Title: Tac1 (Protachykinin-1), Rattus norvegicus

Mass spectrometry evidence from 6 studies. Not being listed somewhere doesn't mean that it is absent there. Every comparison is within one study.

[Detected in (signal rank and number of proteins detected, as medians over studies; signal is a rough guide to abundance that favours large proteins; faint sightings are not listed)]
* dorsal striatum; #4 of 66 (1 study)
* hypothalamus; #5 of 77 (1 study)
* nucleus accumbens; #6 of 64 (1 study)
* amygdala; #9 of 76 (1 study)
* prefrontal cortex; #12 of 64 (1 study)
* spinal cord; #3100 of 5500 (4 studies, 5 to 4200)

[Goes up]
* NHE6 knockout vs wild type, in hippocampus of 8.5-month-old male rats: 1.7× (n=7)